== Amuc_0327 – Antitoxin SocA-like Panacea domain-containing protein in Akkermansia muciniphila [B2UMW1] ==

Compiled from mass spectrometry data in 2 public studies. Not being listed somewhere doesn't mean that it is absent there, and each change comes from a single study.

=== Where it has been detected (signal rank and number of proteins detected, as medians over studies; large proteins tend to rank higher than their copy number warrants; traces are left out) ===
• cultured cells	no. 660 of 1500 (1 study)

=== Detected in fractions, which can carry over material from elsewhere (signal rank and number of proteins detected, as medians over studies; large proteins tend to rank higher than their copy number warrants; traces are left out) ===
• cultured cells, extracellular vesicles	no. 310 of 1200 (1 study)

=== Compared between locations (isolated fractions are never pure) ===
• extracellular vesicles vs EV-free supernatant, in secreted fractions of Akkermansia muciniphila culture medium: 2.7x higher (n=3)